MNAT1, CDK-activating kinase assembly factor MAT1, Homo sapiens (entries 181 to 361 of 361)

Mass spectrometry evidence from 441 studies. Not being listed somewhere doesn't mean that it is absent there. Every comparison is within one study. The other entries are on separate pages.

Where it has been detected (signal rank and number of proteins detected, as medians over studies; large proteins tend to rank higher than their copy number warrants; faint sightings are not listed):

BT-474 cells; no. 3700 of 6100 (3 studies, 2900 to 5300)
SIG-M5 cells; no. 3700 of 5800 (1 study)
NB4 cells; no. 3700 of 6000 (1 study)
T-ALL cells; no. 4100 of 7500 (1 study)
T-REx-293 cells; no. 4500 of 8900 (1 study)
pericytes; no. 3900 of 6500 (1 study)
HMy2.C1R cells; no. 4200 of 7700 (1 study)
Ramos cells; no. 4000 of 6700 (2 studies, 3800 to 4100)
induced pluripotent stem cells; no. 4300 of 7900 (10 studies, middle half 3700 to 4400)
osteoblasts; no. 4100 of 7100 (1 study)
LS1034 cells; no. 4300 of 7900 (1 study)
prostate cancer cells; no. 4100 of 7100 (3 studies, 560 to 4900)
HEL92.1.7 cells; no. 3700 of 5800 (1 study)
EOL-1 cells; no. 3700 of 5900 (1 study)
A549 cells (Homo sapiens with Simian adenovirus Y25 with Severe acute respiratory syndrome coronavirus 2); no. 3900 of 6400 (1 study)
aortic smooth muscle cells; no. 3500 of 5300 (1 study)
BT-549 cells; no. 4100 of 7000 (3 studies, 2500 to 4500)
embryoid bodies; no. 4200 of 7200 (1 study)
MOLM-13 cells; no. 4300 of 7600 (2 studies, 3800 to 4700)
KG-1a cells; no. 3800 of 6000 (1 study)
PL-21 cells; no. 3700 of 5700 (1 study)
HFF-1 cells (Homo sapiens with Human betaherpesvirus 5); no. 3500 of 5100 (1 study)
UM-UC-3 cells; no. 3600 of 5200 (1 study)
A-498 cells; no. 4300 of 7400 (1 study)
IMR-90 cells; no. 4300 of 7500 (1 study)
KM12SM cells; no. 4100 of 6700 (1 study)
Caco-2 cells; no. 4200 of 7100 (2 studies, 3700 to 4600)
HepG2 cells; no. 4400 of 7800 (12 studies, middle half 3400 to 4700)
HUVEC; no. 4600 of 8500 (3 studies, 3200 to 5500)
BJ-5ta cells; no. 4000 of 6400 (1 study)
cerebral organoids; no. 4400 of 7800 (1 study)
LM3 cells; no. 3600 of 5300 (1 study)
Panc 10.05 cells; no. 3700 of 5500 (1 study)
HEK293 Flp-In cells; no. 4600 of 8400 (1 study)
ME-1 cells; no. 3900 of 5800 (1 study)
NCI-H929 cells; no. 4700 of 8500 (1 study)
iPSC-derived cardiomyocytes; no. 4700 of 8500 (2 studies, 4200 to 5300)
AsPC-1 cells; no. 4200 of 6700 (1 study)
N/TERT-1 keratinocytes; no. 4300 of 6900 (1 study)
RS4;11 cells; no. 4000 of 5800 (1 study)
WM239A cells; no. 4400 of 7200 (1 study)
KG-1 cells; no. 4100 of 6000 (1 study)
LPS141 cells; no. 4300 of 6600 (1 study)
SK-N-BE(2) cells (Homo sapiens with Human alphaherpesvirus 3); no. 3900 of 5600 (1 study)
OPM-2 cells; no. 4700 of 8100 (1 study)
Huh7 cells (Homo sapiens with MERS coronavirus); no. 4300 of 6900 (1 study)
bone marrow plasma cells; no. 4000 of 5900 (1 study)
LX-2 cells; no. 4500 of 7300 (2 studies, 4000 to 5000)
microglia; no. 4500 of 7200 (1 study)
jejunal mucosa; no. 4300 of 6400 (1 study)
MelJuSo cells; no. 4400 of 6700 (1 study)
MCF10A cells; no. 4600 of 7300 (4 studies, 3600 to 4800)
TIG-3 cells; no. 4400 of 6700 (1 study)
valve interstitial cells; no. 4700 of 7600 (1 study)
Mono-Mac-6 cells; no. 4100 of 6000 (1 study)
neural stem cells; no. 4900 of 8400 (2 studies, 4000 to 5800)
Huh7 cells (Homo sapiens with SARS coronavirus); no. 4300 of 6500 (1 study)
skin tumor; no. 4300 of 6500 (1 study)
LNCaP cells; no. 4400 of 6600 (3 studies, 3700 to 5200)
dermal fibroblasts; no. 4700 of 7500 (2 studies, 3500 to 5800)
peripheral blood mononuclear cells; no. 4400 of 6600 (1 study)
hTERT RPE-1 cells; no. 4800 of 7800 (2 studies, 4700 to 5000)
cholangiocytes; no. 4800 of 7500 (1 study)
SW1463 cells; no. 5100 of 8600 (1 study)
cancer-associated fibroblasts; no. 4400 of 6400 (1 study)
22Rv1 cells; no. 4600 of 6700 (3 studies, 3400 to 4600)
LP-1 cells; no. 5000 of 8100 (1 study)
brain endothelial cells; no. 5200 of 8500 (1 study)
synovial membrane; no. 4700 of 7000 (1 study)
urothelial cells; no. 4900 of 7500 (1 study)
lung; no. 5600 of 9800 (2 studies, 5400 to 5800)
JJN-3 cells; no. 5200 of 8400 (1 study)
urothelial cells (Homo sapiens with BK polyomavirus); no. 4900 of 7500 (1 study)
head and neck squamous cell carcinoma tumor; no. 5500 of 9200 (1 study)
kidney endothelial cells; no. 5300 of 8500 (1 study)
GSC456 glioblastoma stem cells; no. 4800 of 7000 (1 study)
aortic endothelial cells; no. 5400 of 8600 (1 study)
PSN1 cells; no. 5500 of 8900 (1 study)
ovarian tumor; no. 5300 of 8100 (2 studies, 4800 to 5800)
BT-20 cells; no. 5300 of 8100 (1 study)
endothelial colony forming cells; no. 5300 of 8300 (1 study)
colon organoids; no. 5100 of 7500 (1 study)
kidney tubular epithelial cells; no. 5600 of 9200 (1 study)
cardiac endothelial cells; no. 5400 of 8400 (1 study)
lung endothelial cells; no. 5400 of 8500 (1 study)
renal proximal tubular epithelial cells (Homo sapiens with BK polyomavirus); no. 5100 of 7500 (1 study)
renal proximal tubular epithelial cells; no. 5100 of 7500 (1 study)
fibroblasts (Homo sapiens with Murine respirovirus); no. 5100 of 7300 (1 study)
liver endothelial cells; no. 5700 of 8400 (1 study)
D283 Med cells; no. 6100 of 9600 (1 study)
Merkel cell carcinoma xenograft tumor (Homo sapiens with Mus musculus); no. 6600 of 11000 (1 study)
Mast97 cells; no. 6000 of 8700 (1 study)

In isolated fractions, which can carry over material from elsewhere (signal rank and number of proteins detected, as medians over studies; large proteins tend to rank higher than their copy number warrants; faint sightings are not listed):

naive pluripotent stem cells, chromatin; no. 810 of 5600 (1 study)

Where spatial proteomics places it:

nucleus; U2OS cells, NCI-H1568 cells, NCI-H1975 cells, NCI-H2009 cells, NCI-H727 cells, Flp-In 293 cells, HEK293 cells, SGBS preadipocytes, CFBE41o- cells
nucleosol; HCC827 cells, MCF7 cells, NCI-H322 cells

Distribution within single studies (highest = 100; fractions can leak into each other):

upper aerodigestive tract cancer cell lines 100, autonomic ganglia cancer cell lines 81, haematopoietic and lymphoid cancer cell lines 75, endometrium cancer cell lines 72, down to biliary tract cancer cell lines 35
KYSE-270 cells 100, SU.86.86 cells 89, TT cells 32, COR-L24 cells 32
HuH-1 cells 100, HLE cells 91, HLF cells 82, PH5CH hepatocytes 79, down to SNU-387 cells 45
SW1990 cells 100, HPAC cells 64, MIA PaCa-2 cells 46, Panc 10.05 cells 43, down to PANC-1 cells 36
HuH-1 cells 100, PH5CH-LTm cells 99, PH5CM-LTb1 cells 98, HLE cells 91, down to SNU-387 cells 44

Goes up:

osteogenic induction for 14 days vs growth medium (day 0), mock control cells — human ASC/TERT1 adipose-derived mesenchymal stem cells carrying an empty vector — 1.6x (n=3)
EBV infection (4 days) vs uninfected — primary B cells isolated from human peripheral blood and cultured — 1.4x (n=3)
EBV infection (7 days) vs uninfected — primary B cells isolated from human peripheral blood and cultured — 1.4x (n=3)
NCGC-6782 (1 µM, 24 h) vs DMSO — human HT-1080 cells — 1.5x (n=4)
iPSC 201B7 vs parental dermal fibroblasts — human induced pluripotent stem cells 201B7 vs human dermal fibroblasts HDF1388 in culture — 1.7x (n=3)
passage 0 vs day 17 of differentiation — human induced pluripotent stem cells differentiated into keratinocytes in culture — 2.2x (n=5)
chronic BRAF-inhibitor resistant vs parental, both DMSO-treated — human K029A melanoma cells — 1.5x (n=3)
12 h after enzymatic dissociation vs undissociated monolayer — human induced pluripotent stem cell-derived retinal pigment epithelium monolayers — 1.5x (n=3)
48 h after enzymatic dissociation vs undissociated monolayer — human induced pluripotent stem cell-derived retinal pigment epithelium monolayers — 1.3x (n=3)
MZ1-resistant vs parental — human SUM159 breast cancer cells — 1.8x (n=4)

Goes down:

riboflavin-deficient vs 1 µM riboflavin medium, 144 h — human A375 melanoma cells — 1.8x (n=5)
term vs second trimester gestation — extracellular vesicles isolated from human amniotic fluid — 6.4x (n=6)
cortical organoids (IDMA medium) vs undifferentiated iPSCs — 10-week cortical organoids differentiated from human induced pluripotent stem cells vs human induced pluripotent stem cells (UCLiOO017-A-1 line) — 38x (n=3)
embryoid bodies vs iPSCs — embryoid bodies differentiated from human hi12 iPSCs vs human hi12 induced pluripotent stem cells — 1.4x (n=3)
embryoid body differentiation vs undifferentiated stem cells — embryoid bodies differentiated from human H9 embryonic stem cells vs human H9 embryonic stem cells — 1.3x (n=3)
embryoid body differentiation vs undifferentiated stem cells — embryoid bodies differentiated from human HS980 embryonic stem cells vs human HS980 embryonic stem cells — 1.5x (n=3)
5 µM FRB44 vs untreated — patient-derived GNS166 glioma stem cells cultured as adherent neural stem cell cultures — 1.8x (n=4)
BI03058451 (1 µM, 24 h) vs DMSO — human HEK293 cells — 1.4x (n=3)
CC-885 (1 µM, 24 h) vs DMSO — human HEK293 cells — 1.3x (n=3)
narciclasine (24 h) vs DMSO — human HMC3 microglial cells — 1.8x (n=3)
miR-940 overexpression vs control pre-miR transfection — human HT-1080 fibrosarcoma cells — 2.1x (n=4)
Inflachromene (5 days) vs untreated — proliferative early-passage human IMR90 lung fibroblasts — 2x (n=3)
DMAG-17 (3 days) vs untreated — proliferative early-passage human IMR90 lung fibroblasts — 2x (n=3)
induced hepatocytes vs iPSCs, both control — induced hepatocytes differentiated from human iPSCs in culture vs human induced pluripotent stem cells — 2.4x (n=5)
Ngn2-induced neurons (18 days) vs hiPSCs — human hiPSC-derived Ngn2-induced neurons vs human hiPSCs — 4.2x (n=2)
day 1 vs day 0 of neuronal differentiation — H9 human embryonic stem cells differentiating into induced neurons by NGN2 induction — 1.4x (n=2)
day 2 vs day 0 of neuronal differentiation — H9 human embryonic stem cells differentiating into induced neurons by NGN2 induction — 1.9x (n=2)
day 4 vs day 0 of neuronal differentiation — H9 human embryonic stem cells differentiating into induced neurons by NGN2 induction — 1.7x (n=2)
day 6 vs day 0 of neuronal differentiation — H9 human embryonic stem cells differentiating into induced neurons by NGN2 induction — 1.8x (n=2); this study has 3 more such comparisons
day 7 of neuronal induction vs undifferentiated iPSCs — human iPSC-derived cells carrying doxycycline-inducible NGN2, cultured feeder-free — 3x (n=3)
day 14 of neuronal induction vs undifferentiated iPSCs — human iPSC-derived cells carrying doxycycline-inducible NGN2, cultured feeder-free — 2.7x (n=3)
day 17 of differentiation vs day 0 — human induced pluripotent stem cells differentiated into keratinocytes in culture — 1.8x (n=5)
day 3 of neuronal differentiation vs undifferentiated iPSCs — human KOLF2.1J iPSCs differentiated into neurons in culture — 1.9x (n=5)
day 7 of neuronal differentiation vs undifferentiated iPSCs — human KOLF2.1J iPSCs differentiated into neurons in culture — 3.2x (n=5)
day 10 of neuronal differentiation vs undifferentiated iPSCs — human KOLF2.1J iPSCs differentiated into neurons in culture — 4x (n=5)
day 14 of neuronal differentiation vs undifferentiated iPSCs — human KOLF2.1J iPSCs differentiated into neurons in culture — 3.7x (n=5); this study has 2 more such comparisons
ATP6V1E1 knockdown vs non-targeting control — lysosomes isolated by Lyso-IP from human K562 CRISPRi cells (total lysosomal extract) — 2.5x (n=3)
10 nM R1881 vs ethanol vehicle — human LNCaP cells grown in charcoal-stripped serum medium — 2x (n=3)
day 15 of differentiation vs day 0, wild type — human LUHMES cells differentiated towards neurons in culture — 2.4x (n=3)
co-culture with neural progenitor cells vs spheroids alone — human MCF-7 breast cancer cells FACS-sorted from 3D spheroids — 1.3x (n=4)
palbociclib (7 days) vs DMSO, in serum-containing medium — human MDA-MB-231 breast cancer cells — 1.7x (n=2)
palbociclib (7 days) vs DMSO, serum-free medium for the last 24 h — human MDA-MB-231 breast cancer cells — 1.6x (n=3)
IGF1 supplementation vs none, day 5 of differentiation — primary human myotubes differentiated in culture from skeletal muscle myoblasts in serum-free medium — 5.3x (n=4)
STAU1 knockdown vs control — human RD embryonal rhabdomyosarcoma cells — 1.6x (n=3)
day 3 vs day 0 of neuronal induction, 2D culture — human ReNcell neural stem cells differentiated into neurons — 1.7x (n=2)
day 8 vs day 0 of neuronal induction, 2D culture — human ReNcell neural stem cells differentiated into neurons — 1.9x (n=2)
day 18 vs day 0 of neuronal induction, 2D culture — human ReNcell neural stem cells differentiated into neurons — 1.8x (n=2)
day 18 vs day 0 of neuronal induction, 3D culture — human ReNcell neural stem cells differentiated into neurons — 1.6x (n=2)
CTCF degradation by IAA (48 h) vs untreated — human SEM B-cell acute lymphoblastic leukemia cells carrying an auxin-inducible degron on CTCF — 1.3x (n=3)
10 µM TBBPA vs DMSO (4 days) — in vitro differentiated human SGBS adipocytes — 1.5x (n=4)
10 µM TBBPA vs DMSO (8 days) — in vitro differentiated human SGBS adipocytes — 1.7x (n=4)
10 µM TCBPA vs DMSO (8 days) — in vitro differentiated human SGBS adipocytes — 1.8x (n=4)
10 µM TCBPS vs DMSO (8 days) — in vitro differentiated human SGBS adipocytes — 1.6x (n=4)
differentiated vs undifferentiated, wild type — human SH-SY5Y neuroblastoma cells — 1.7x (n=3)
aging vs control — human WI-38 fibroblast cells — 1.6x

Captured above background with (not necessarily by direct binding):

anti-FLAG (FLAG-TCF7L1) pull-down vs IgG control — chromatin immunoprecipitates from doxycycline-induced human H9-TCF7L1 embryonic stem cells — quantified only in FLAG-TCF7L1 (n=3)
TurboID-PARP7 pull-down vs parental cells without TurboID — streptavidin pull-downs of biotinylated proteins from human HAP1 cells — quantified only in TurboID-PARP7 (n=3)
full-length RNPS1-TurboID vs NLS-TurboID control — streptavidin pull-downs of biotinylated proteins from human HEK293 Flp-In T-REx cells expressing FLAG-TurboID constructs — quantified only in RNPS1 full-length (n=4)
BirA*Flag-tLT330 pull-down vs BirA*Flag alone — streptavidin pull-downs from human HEK293 cells — 3.4x (n=3)
ERα-Flag BAR without doxycycline vs with doxycycline (ERα-Flag silenced) — anti-Flag BAR pull-downs from human MCF7-Tet-Off cells with inducible ERα-Flag — 3.9x (n=3)
ERα BAR vs no-primary-antibody control — BAR pull-downs from human MCF7 cells — 5.2x (n=3)
Flag-Tet2CD pull-down vs empty vector pull-down — anti-FLAG pull-downs from human SW620 colon cancer cells — quantified only in SW620 Tet2CD (n=3, technical repeats)
TurboID-TAp53β pull-down vs TurboID alone — streptavidin pull-downs from human U2OS Flp-In T-REx cells expressing TurboID fusions, induced with tetracycline for 24 h — 8x (n=3)
TurboID-Δ133p53α pull-down vs TurboID alone — streptavidin pull-downs from human U2OS Flp-In T-REx cells expressing TurboID fusions, induced with tetracycline for 24 h — 5.2x (n=3)
TurboID-Δ133p53β pull-down vs TurboID alone — streptavidin pull-downs from human U2OS Flp-In T-REx cells expressing TurboID fusions, induced with tetracycline for 24 h — 2.4x (n=3)
TurboID-Δ40p53α pull-down vs TurboID alone — streptavidin pull-downs from human U2OS Flp-In T-REx cells expressing TurboID fusions, induced with tetracycline for 24 h — 9.9x (n=3)

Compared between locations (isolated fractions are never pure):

nucleus vs cytosol, resting cells — Homo sapiens CD4+ T cells — 2.1x higher (n=3)
foreskin fibroblasts vs HS980 embryonic stem cells — Homo sapiens — 1.3x lower (n=3)
nuclear fraction vs cytoplasmic fraction — Homo sapiens HEK293F cells — 4.1x higher (n=4)
RKO cells vs iPSCs — Homo sapiens — 1.4x higher (n=3)

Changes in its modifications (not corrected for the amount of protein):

S279 phosphorylation (P51948): 10% serum (10 min) vs untreated — human BT-474 cells — 2.4x lower (n=4)
S279 phosphorylation (P51948): 10% serum (10 min) vs untreated — human cardiac myocytes (HCM) in culture — 15x lower (n=4)
S279 phosphorylation (P51948): 10% serum (10 min) vs untreated — human DLD-1 cells — 2.4x lower (n=4)
S279 phosphorylation (P51948): MRTX1257 (24 h) vs DMSO — human NCI-H358 lung cancer cells — 1.3x lower (n=4)
S279 phosphorylation (P51948): 10% serum (10 min) vs untreated — human HaCaT cells — 2.4x lower (n=4)
S279 phosphorylation (P51948): 10% serum (10 min) vs untreated — human ML-1 cells — 4x lower (n=4)
S279 phosphorylation (P51948): cisplatin for 24 h vs untreated, V5-CT45 cells — human OVCAR5 ovarian cancer cells — 1.6x lower (n=4)
S279 phosphorylation (P51948): DYRK1A(WT)-SFB overexpression vs parental — human RPE-1 retinal pigment epithelial cells — 5.7x higher (n=4)
S279 phosphorylation (P51948): kinase-dead DYRK1A(K188R)-SFB vs wild-type DYRK1A-SFB overexpression — human RPE-1 retinal pigment epithelial cells — 8.2x lower (n=4)
S279 phosphorylation (P51948): differentiated adipocytes (solvent) vs preadipocytes — differentiated human SGBS adipocytes at day 12 vs human SGBS preadipocytes — 4x lower (n=4)
T51 phosphorylation (P51948): MRTX1257 (72 h) vs DMSO — human SW837 colorectal cancer cells — 1.4x lower (n=4)